Znrd2 (Protein ZNRD2) in Cricetulus griseus [G3IGT5]

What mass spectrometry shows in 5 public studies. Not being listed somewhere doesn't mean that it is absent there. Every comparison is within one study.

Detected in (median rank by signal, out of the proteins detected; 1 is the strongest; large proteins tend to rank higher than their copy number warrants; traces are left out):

- CHO cells: rank 420 of 1100 (1 study)
- CHO-K1 cells: rank 2200 of 4400 (3 studies, 980 to 2800)
- CHO-K1GS cells: rank 3100 of 4700 (1 study)

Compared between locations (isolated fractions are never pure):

- Cricetulus griseus CHO-K1 cells | small extracellular vesicles vs soluble host cell protein, late death phase | quantified only in EV late death (n=2)